Title: PE P-14:0_18:1

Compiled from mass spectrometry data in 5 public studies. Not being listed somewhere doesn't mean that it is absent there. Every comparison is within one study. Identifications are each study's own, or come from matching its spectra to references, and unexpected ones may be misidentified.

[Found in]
MCF-7 cells (Homo sapiens): 1 study
T-47D cells (Homo sapiens): 1 study
A549 cells (Homo sapiens): 1 study
testis (Mus musculus): 1 study
bone marrow-derived macrophages (Mus musculus): 1 study
white adipose tissue (Myotis lucifugus): 1 study

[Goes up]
TLR2 ligand (48 h) vs untreated [bone marrow-derived macrophages from male C57BL/6J mice]: 3.1x (n=4)
TLR7 ligand (48 h) vs untreated [bone marrow-derived macrophages from male C57BL/6J mice]: 7.2x (n=4)
TLR9 ligand (48 h) vs untreated [bone marrow-derived macrophages from male C57BL/6J mice]: 6.8x (n=4)
TLR9 ligand (48 h) vs no ligand, both preloaded with acetylated LDL [bone marrow-derived macrophages from male C57BL/6J mice]: quantified only in TLR9 + AcLDL (n=4)
TLR2 ligand (24 h) vs untreated [bone marrow-derived macrophages differentiated in culture from C57BL/6J mice]: 1.5x (n=4)
TLR7 ligand (24 h) vs untreated [bone marrow-derived macrophages differentiated in culture from C57BL/6J mice]: 2.1x (n=4)
TLR9 ligand (24 h) vs untreated [bone marrow-derived macrophages differentiated in culture from C57BL/6J mice]: 1.8x (n=4)
TLR2 ligand (48 h) vs untreated [bone marrow-derived macrophages differentiated in culture from C57BL/6J mice]: 3.9x (n=4); this study has 2 more such comparisons
TLR2 ligand (48 h) vs untreated, wild type [bone marrow-derived macrophages from C57BL/6J mice]: 3.6x (n=4)
TLR4 ligand (48 h) vs untreated, wild type [bone marrow-derived macrophages from C57BL/6J mice]: 1.6x (n=4)
TLR2 ligand (48 h) vs untreated, TRIF knockout [bone marrow-derived macrophages from C57BL/6J mice]: 3.5x (n=4)
TLR3 ligand (48 h) vs untreated, TRIF knockout [bone marrow-derived macrophages from C57BL/6J mice]: 2.4x (n=4)
TLR4 ligand (48 h) vs untreated, TRIF knockout [bone marrow-derived macrophages from C57BL/6J mice]: 3.6x (n=3)
TLR2 ligand (48 h) vs untreated [bone marrow-derived macrophages from C57BL/6J mice]: 3.9x (n=4)
TLR4 ligand (48 h) vs untreated [bone marrow-derived macrophages from C57BL/6J mice]: 2.2x (n=4)
TLR7 ligand (48 h) vs untreated [bone marrow-derived macrophages from C57BL/6J mice]: 5.2x (n=4)
TLR9 ligand (48 h) vs untreated [bone marrow-derived macrophages from C57BL/6J mice]: 4.3x (n=4)
TLR4 ligand (48 h) vs untreated, in MyD88 knockout [bone marrow-derived macrophages from C57BL/6J mice]: 1.9x (n=4)
TLR4 ligand vs untreated [bone marrow-derived macrophages from C57BL/6J mice, wild-type]: 3.6x (n=4)
TLR4 ligand plus interferon-gamma vs untreated [bone marrow-derived macrophages from C57BL/6J mice, wild-type]: 1.6x (n=4)
TLR4 ligand vs untreated, in IFNAR knockout cells [bone marrow-derived macrophages from C57BL/6J mice, IFNAR knockout]: 3.7x (n=4)
palbociclib (200 nM, 7 days) vs DMSO [human T-47D breast cancer cells]: 1.6x (n=4)

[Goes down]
acetylated LDL preload vs untreated [bone marrow-derived macrophages from male C57BL/6J mice]: quantified only in untreated (n=4)
TLR3 ligand (48 h) vs untreated [bone marrow-derived macrophages differentiated in culture from C57BL/6J mice]: 1.7x (n=4)